## Caenorhabditis elegans CELE_F31D4.2, Sugar phosphate phosphatase

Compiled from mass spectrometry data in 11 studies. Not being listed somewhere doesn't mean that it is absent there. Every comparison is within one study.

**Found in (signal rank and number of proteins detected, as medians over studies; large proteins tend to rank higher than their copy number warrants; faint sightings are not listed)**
- young adult | no. 1600 of 4900 (1 study)
- dauer larva | no. 1500 of 3100 (1 study)
- embryo | no. 1300 of 1900 (1 study)
- whole animal | no. 2600 of 5500 (2 studies, 2500 to 2600)
- whole organism | no. 2500 of 4500 (3 studies, 2200 to 2600)
- larva | no. 2300 of 3300 (1 study)

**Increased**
- insoluble fraction of lysate from non-synchronized hsp-17 deletion Caenorhabditis elegans heated at 37 °C; added Sip1 vs no added chaperone: 1.5× (n=4)
- whole adult Caenorhabditis elegans worms fed E. coli HT115; adult day 12 vs adult day 2, both control RNAi: 2.1× (n=5)

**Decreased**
- whole daf-2(e1370) mutant Caenorhabditis elegans larvae; L3 larvae (exiting dauer) vs dauer larvae: 3.6× (n=3)
- insoluble protein aggregates from Caenorhabditis elegans; day 6 vs day 0, wild type: 1.6× (n=3)
- soluble fraction of lysate from non-synchronized hsp-17 deletion Caenorhabditis elegans heated at 37 °C; added Sip1 vs no added chaperone: 1.6× (n=4)

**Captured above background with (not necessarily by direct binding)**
- antiserum co-immunoprecipitations from lysate of mixed-stage Caenorhabditis elegans worms; Sip1 pull-down vs pre-immune serum control, at 37 °C: 2.5× (n=3)
- antiserum co-immunoprecipitations from lysate of mixed-stage Caenorhabditis elegans worms; Hsp16.2 pull-down vs pre-immune serum control, at 37 °C: 4.6× (n=3)